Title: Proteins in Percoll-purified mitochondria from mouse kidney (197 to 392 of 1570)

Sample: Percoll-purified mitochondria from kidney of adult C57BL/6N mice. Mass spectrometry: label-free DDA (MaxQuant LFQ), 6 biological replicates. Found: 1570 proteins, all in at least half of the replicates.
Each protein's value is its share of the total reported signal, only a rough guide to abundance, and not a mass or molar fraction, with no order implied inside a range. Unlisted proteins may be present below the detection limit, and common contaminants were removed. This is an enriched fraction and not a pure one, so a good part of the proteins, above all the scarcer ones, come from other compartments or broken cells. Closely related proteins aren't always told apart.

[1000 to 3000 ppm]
gene,protein_name,annotated_in
Hk1,Hexokinase-1,mitochondrion and cytoplasm
Ndufa13,NADH dehydrogenase [ubiquinone] 1 alpha subcomplex subunit 13,mitochondrion and nucleus
Ndufs7,"NADH dehydrogenase [ubiquinone] iron-sulfur protein 7, mitochondrial",mitochondrion

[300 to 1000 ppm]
gene,description,annotated_in
Abcd3,ATP-binding cassette sub-family D member 3,peroxisome
Abhd11,sn-1-specific diacylglycerol lipase ABHD11,mitochondrion
Acad12,"Acyl-Coenzyme A dehydrogenase family, member 12",
Acad8,"Isobutyryl-CoA dehydrogenase, mitochondrial",mitochondrion
Acadsb,"Short/branched chain specific acyl-CoA dehydrogenase, mitochondrial",mitochondrion
Acot9,"Acyl-coenzyme A thioesterase 9, mitochondrial",mitochondrion
Acp6,Lysophosphatidic acid phosphatase type 6,mitochondrion
Acsf2,"Medium-chain acyl-CoA ligase ACSF2, mitochondrial",mitochondrion
Acsf3,"Malonate--CoA ligase ACSF3, mitochondrial",mitochondrion
Acsl1,Long-chain-fatty-acid--CoA ligase 1,mitochondrion and peroxisome
Afg3l2,Mitochondrial inner membrane m-AAA protease component AFG3L2,mitochondrion
Aldh3a2,Aldehyde dehydrogenase family 3 member A2,membrane and microsome membrane
Aldob,Fructose-bisphosphate aldolase B,cytoplasm and cytosol
Amt,"Aminomethyltransferase, mitochondrial",mitochondrion
Apool,MICOS complex subunit Mic27,mitochondrion
Arg2,"Arginase-2, mitochondrial",mitochondrion
Ass1,Argininosuccinate synthase,cytoplasm and cytosol
Atad3a,ATPase family AAA domain-containing protein 3A,mitochondrion
Atp1a2,Sodium/potassium-transporting ATPase subunit alpha-2,membrane and cell membrane
Atp1b1,Sodium/potassium-transporting ATPase subunit beta-1,cell membrane and apical cell membrane
Atp5f1e,"ATP synthase F(1) complex subunit epsilon, mitochondrial",mitochondrion
Atp5me,"ATP synthase F(0) complex subunit e, mitochondrial",mitochondrion
Atp5mf,"ATP synthase F(0) complex subunit f, mitochondrial",mitochondrion
Atp5mj,"ATP synthase F(0) complex subunit j, mitochondrial",mitochondrion
Auh,"Methylglutaconyl-CoA hydratase, mitochondrial",mitochondrion
Bcat2,"Branched-chain-amino-acid aminotransferase, mitochondrial",mitochondrion
Bckdha,"2-oxoisovalerate dehydrogenase subunit alpha, mitochondrial",mitochondrion
Bckdhb,"2-oxoisovalerate dehydrogenase subunit beta, mitochondrial",mitochondrion
Bpnt1,"3'(2'),5'-bisphosphate nucleotidase 1",
C1qbp,"Complement component 1 Q subcomponent-binding protein, mitochondrial",mitochondrion and nucleus
Calr,Calreticulin,endoplasmic reticulum and cytoplasm
Ckmt1,"Creatine kinase U-type, mitochondrial",mitochondrion
Clpp,"ATP-dependent Clp protease proteolytic subunit, mitochondrial",mitochondrion
Clpx,Caseinolytic mitochondrial matrix peptidase chaperone subunit,
Coasy,Bifunctional coenzyme A synthase,cytoplasm and mitochondrion
Coq8a,"Atypical kinase COQ8A, mitochondrial",mitochondrion
Cpox,"Oxygen-dependent coproporphyrinogen-III oxidase, mitochondrial",mitochondrion
Crat,Carnitine O-acetyltransferase,endoplasmic reticulum and peroxisome
Ctsb,Cathepsin B,lysosome and melanosome
Ctsd,Cathepsin D,lysosome and melanosome
Ctsh,Pro-cathepsin H,lysosome
Cyb5a,Cytochrome b5,endoplasmic reticulum and microsome membrane
Cyb5r3,NADH-cytochrome b5 reductase 3,endoplasmic reticulum and mitochondrion
Cycs,"Cytochrome c, somatic",mitochondrion
Dbi,Acyl-CoA-binding protein,endoplasmic reticulum and Golgi
Dhrs4,Dehydrogenase/reductase SDR family member 4,peroxisome
Dhtkd1,2-oxoadipate dehydrogenase complex component E1,mitochondrion
Echdc3,"Enoyl-CoA hydratase domain-containing protein 3, mitochondrial",mitochondrion
Ephx2,Bifunctional epoxide hydrolase 2,cytoplasm and peroxisome
Fam162a,Protein FAM162A,mitochondrion
Fech,"Ferrochelatase, mitochondrial",mitochondrion
Gcat,"2-amino-3-ketobutyrate coenzyme A ligase, mitochondrial",mitochondrion and nucleus
Gfm1,"Elongation factor G, mitochondrial",mitochondrion
Gk,Glycerol kinase,mitochondrion and nucleus
Gldc,"Glycine dehydrogenase (decarboxylating), mitochondrial",mitochondrion
Glod4,Glyoxalase domain-containing protein 4,mitochondrion
Gls,"Glutaminase kidney isoform, mitochondrial",mitochondrion and cytoplasm
Glyctk,Glycerate kinase,cytoplasm
Gm2a,Ganglioside GM2 activator,lysosome
Gpx1,Glutathione peroxidase 1,cytoplasm and mitochondrion
Grhpr,Glyoxylate reductase/hydroxypyruvate reductase,
Grpel1,"GrpE protein homolog 1, mitochondrial",mitochondrion
Gsr,"Glutathione reductase, mitochondrial",mitochondrion and cytoplasm
Gstk1,Glutathione S-transferase kappa 1,mitochondrion
Gstz1,Maleylacetoacetate isomerase,cytoplasm
Hagh,"Hydroxyacylglutathione hydrolase, mitochondrial",mitochondrion and cytoplasm
Hao2,2-Hydroxyacid oxidase 2,peroxisome
Hsd17b4,Peroxisomal multifunctional enzyme type 2,peroxisome
Hsdl2,Hydroxysteroid dehydrogenase-like protein 2,peroxisome and mitochondrion
Hspa5,Endoplasmic reticulum chaperone BiP,endoplasmic reticulum and melanosome
Hspa8,Heat shock cognate 71 kDa protein,cytoplasm and melanosome
Idh3g,"Isocitrate dehydrogenase [NAD] subunit gamma 1, mitochondrial",mitochondrion
Kmo,Kynurenine 3-monooxygenase,mitochondrion
L2hgdh,"L-2-hydroxyglutarate dehydrogenase, mitochondrial",mitochondrion
Lactb,"Serine beta-lactamase-like protein LACTB, mitochondrial",mitochondrion
Lrp2,Low-density lipoprotein receptor-related protein 2,apical cell membrane and endosome lumen
Lypla1,Acyl-protein thioesterase 1,cytoplasm and cell membrane
Lyplal1,Lysophospholipase-like protein 1,cytoplasm and cytosol
Mcee,"Methylmalonyl-CoA epimerase, mitochondrial",mitochondrion
Mecr,"Enoyl-[acyl-carrier-protein] reductase, mitochondrial",mitochondrion
Mlycd,"Malonyl-CoA decarboxylase, mitochondrial",cytoplasm and mitochondrion
Mpc1,Mitochondrial pyruvate carrier 1,mitochondrion
Mpc2,Mitochondrial pyruvate carrier 2,mitochondrion
Mpst,3-mercaptopyruvate sulfurtransferase,cytoplasm and mitochondrion
Mrpl12,Large ribosomal subunit protein bL12m,mitochondrion
Mrpl41,Large ribosomal subunit protein mL41,mitochondrion
Msra,Mitochondrial peptide methionine sulfoxide reductase,mitochondrion and cytoplasm
Mtch2,Mitochondrial carrier homolog 2,mitochondrion
Mtco1,Cytochrome c oxidase subunit 1,mitochondrion
Mtx1,Metaxin-1,mitochondrion
Mtx2,Metaxin-2,mitochondrion
Mup18/Mup6/Mup11,Major urinary protein 18,secreted
Napsa,Napsin-A,secreted
Ndufa12,NADH dehydrogenase [ubiquinone] 1 alpha subcomplex subunit 12,mitochondrion
Ndufa2,NADH dehydrogenase [ubiquinone] 1 alpha subcomplex subunit 2,mitochondrion
Ndufa3,NADH dehydrogenase [ubiquinone] 1 alpha subcomplex subunit 3,mitochondrion
Ndufa7,NADH dehydrogenase [ubiquinone] 1 alpha subcomplex subunit 7,mitochondrion
Ndufb3,NADH dehydrogenase [ubiquinone] 1 beta subcomplex subunit 3,mitochondrion
Ndufb4,NADH dehydrogenase [ubiquinone] 1 beta subcomplex subunit 4,mitochondrion
Ndufb5,"NADH dehydrogenase [ubiquinone] 1 beta subcomplex subunit 5, mitochondrial",mitochondrion
Ndufb6,NADH dehydrogenase [ubiquinone] 1 beta subcomplex subunit 6,mitochondrion
Ndufb7,NADH dehydrogenase [ubiquinone] 1 beta subcomplex subunit 7,mitochondrion
Ndufb8,"NADH dehydrogenase [ubiquinone] 1 beta subcomplex subunit 8, mitochondrial",mitochondrion
Ndufb9,NADH dehydrogenase [ubiquinone] 1 beta subcomplex subunit 9,mitochondrion
Ndufs5,NADH dehydrogenase [ubiquinone] iron-sulfur protein 5,mitochondrion
Ndufs8,"NADH dehydrogenase [ubiquinone] iron-sulfur protein 8, mitochondrial",mitochondrion
Nfs1,Cysteine desulfurase,mitochondrion
Nipsnap2,Protein NipSnap homolog 2,mitochondrion and cytoplasm
Nit1,Deaminated glutathione amidase,mitochondrion and cytoplasm
Nit2,Omega-amidase NIT2,cytoplasm
P4hb,Protein disulfide-isomerase,endoplasmic reticulum and melanosome
Park7,Parkinson disease protein 7 homolog,cell membrane and cytoplasm
Pdhx,"Pyruvate dehydrogenase protein X component, mitochondrial",mitochondrion
Pdia3,Protein disulfide-isomerase A3,endoplasmic reticulum and melanosome
Pdk2,"[Pyruvate dehydrogenase (acetyl-transferring)] kinase isozyme 2, mitochondrial",mitochondrion
Pipox,Peroxisomal sarcosine oxidase,peroxisome
Pitrm1,"Presequence protease, mitochondrial",mitochondrion
Plpbp,Pyridoxal phosphate homeostasis protein,
Pmpca,Mitochondrial-processing peptidase subunit alpha,mitochondrion
Ppia,Peptidyl-prolyl cis-trans isomerase A,cytoplasm and secreted
Ppif,"Peptidyl-prolyl cis-trans isomerase F, mitochondrial",mitochondrion
Psap,Prosaposin,secreted and lysosome
Ptges2,Prostaglandin E synthase 2,Golgi and nucleus
Samm50,Sorting and assembly machinery component 50 homolog,mitochondrion and cytoplasm
Scp2,Sterol carrier protein 2,cytoplasm and peroxisome
Slc25a1,"Tricarboxylate transport protein, mitochondrial",mitochondrion
Slc25a15,Mitochondrial ornithine transporter 1,mitochondrion
Slc25a20,Mitochondrial carnitine/acylcarnitine carrier protein,mitochondrion
Sod1,Superoxide dismutase [Cu-Zn],cytoplasm and nucleus
Sugct,Succinyl-CoA:glutarate CoA-transferase,mitochondrion
Suox,"Sulfite oxidase, mitochondrial",mitochondrion
Tfam,"Transcription factor A, mitochondrial",mitochondrion and nucleus
Timm13,Mitochondrial import inner membrane translocase subunit Tim13,mitochondrion
Timm44,Mitochondrial import inner membrane translocase subunit TIM44,mitochondrion
Timm50,Mitochondrial import inner membrane translocase subunit TIM50,mitochondrion
Timm9,Mitochondrial import inner membrane translocase subunit Tim9,mitochondrion
Tomm70,Mitochondrial import receptor subunit TOM70,mitochondrion
Tpi1,Triosephosphate isomerase,cytoplasm
Txnrd2,"Thioredoxin reductase 2, mitochondrial",mitochondrion
Uqcr10,Cytochrome b-c1 complex subunit 9,mitochondrion

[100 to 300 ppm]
gene,protein,annotated_in
Abcb7,"Iron-sulfur clusters transporter ABCB7, mitochondrial",mitochondrion
Acox2,Peroxisomal acyl-coenzyme A oxidase 2,peroxisome
Atp5f1c,"ATP synthase F(1) complex subunit gamma, mitochondrial",mitochondrion
Atp6v1a,V-type proton ATPase catalytic subunit A,cytoplasm and cytosol
Cbr1,Carbonyl reductase [NADPH] 1,cytoplasm
Cbr4,3-oxoacyl-[acyl-carrier-protein] reductase,mitochondrion
Chchd6,MICOS complex subunit Mic25,mitochondrion
Cisd3,"CDGSH iron-sulfur domain-containing protein 3, mitochondrial",mitochondrion
Coq5,"2-methoxy-6-polyprenyl-1,4-benzoquinol methylase, mitochondrial",mitochondrion
Cyp4b1,Cytochrome P450 4B1,endoplasmic reticulum and microsome membrane
Dhrs1,Dehydrogenase/reductase SDR family member 1,endoplasmic reticulum
Dnaja3,"DnaJ homolog subfamily A member 3, mitochondrial",mitochondrion and cytoplasm
Dnajc11,DnaJ homolog subfamily C member 11,mitochondrion
Eci2,Enoyl-CoA delta isomerase 2,mitochondrion and peroxisome
Eci3,"Enoyl-CoA delta isomerase 3, peroxisomal",peroxisome
Eef1a1,Elongation factor 1-alpha 1,cytoplasm and nucleus
Fdx1,"Adrenodoxin, mitochondrial",mitochondrion
Gapdh,Glyceraldehyde-3-phosphate dehydrogenase,cytoplasm and cytosol
Gfm2,"Ribosome-releasing factor 2, mitochondrial",mitochondrion
Hsd17b8,(3R)-3-hydroxyacyl-CoA dehydrogenase,mitochondrion
Hsp90b1,Endoplasmin,endoplasmic reticulum and sarcoplasmic reticulum lumen
Iscu,Iron-sulfur cluster assembly enzyme ISCU,mitochondrion
Lars2,"Probable leucine--tRNA ligase, mitochondrial",mitochondrion
Lyz2,Lysozyme C-2,secreted
Mgst3,"Glutathione S-transferase 3, mitochondrial",mitochondrion
Micos13,MICOS complex subunit MIC13,mitochondrion
Mrps22,Small ribosomal subunit protein mS22,mitochondrion
mt-Co3,Cytochrome c oxidase subunit 3,mitochondrion
Mtnd4,NADH-ubiquinone oxidoreductase chain 4,mitochondrion
Nadk2,"NAD kinase 2, mitochondrial",mitochondrion
Naxd,ATP-dependent (S)-NAD(P)H-hydrate dehydratase,mitochondrion
Naxe,NAD(P)H-hydrate epimerase,mitochondrion and secreted
Ndufb1,NADH dehydrogenase [ubiquinone] 1 beta subcomplex subunit 1,mitochondrion
Nme2,Nucleoside diphosphate kinase B,cytoplasm and cell projection
Ociad1,OCIA domain-containing protein 1,endosome
Opa3,Optic atrophy 3 protein homolog,mitochondrion
Pcbd2,Pterin-4-alpha-carbinolamine dehydratase 2,
Pdk3,"[Pyruvate dehydrogenase (acetyl-transferring)] kinase isozyme 3, mitochondrial",mitochondrion
Pmpcb,Mitochondrial-processing peptidase subunit beta,mitochondrion
Ptgr3,Prostaglandin reductase-3,peroxisome
Rab1a,small monomeric GTPase,
Rmdn3,Regulator of microtubule dynamics protein 3,mitochondrion and cytoplasm
Rtn4ip1,"NAD(P)H oxidoreductase RTN4IP1, mitochondrial",mitochondrion
Sfxn2,Sideroflexin-2,mitochondrion
Sfxn3,Sideroflexin-3,mitochondrion
Slc25a42,Mitochondrial coenzyme A transporter SLC25A42,mitochondrion
Sptan1,"Spectrin alpha chain, non-erythrocytic 1",
Stoml2,"Stomatin-like protein 2, mitochondrial",cell membrane and mitochondrion
Timm10,Mitochondrial import inner membrane translocase subunit Tim10,mitochondrion
Timm8b,Mitochondrial import inner membrane translocase subunit Tim8 B,mitochondrion
Tomm20,Mitochondrial import receptor subunit TOM20 homolog,mitochondrion
Tsfm,"Elongation factor Ts, mitochondrial",mitochondrion
Txn2,"Thioredoxin, mitochondrial",mitochondrion